Title: SPARC, SPARC in Gallus gallus

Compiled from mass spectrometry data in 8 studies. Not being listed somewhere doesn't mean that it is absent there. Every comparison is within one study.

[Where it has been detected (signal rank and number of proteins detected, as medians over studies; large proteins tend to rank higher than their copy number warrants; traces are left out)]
* embryonic fibroblasts; #300 of 2300 (1 study)
* blood plasma; #180 of 660 (1 study)
* brain; #2200 of 6300 (1 study)
* chondrogenic micromass culture; #2500 of 5900 (1 study)
* DF-1 cells (Gallus gallus with Infectious bursal disease virus); #1800 of 2900 (1 study)
* DF-1 cells; #1800 of 2800 (1 study)
* liver; #2400 of 5300 (1 study)
* bursa of Fabricius (Gallus gallus with Reticuloendotheliosis virus); #3400 of 5600 (1 study)

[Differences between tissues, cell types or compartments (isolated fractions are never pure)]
* migrasomes (collagen) vs cell body [Gallus gallus embryo cells]: 3.6× higher (n=3)
* migrasomes (trypsin) vs cell body [Gallus gallus embryo cells]: 3.4× higher (n=2)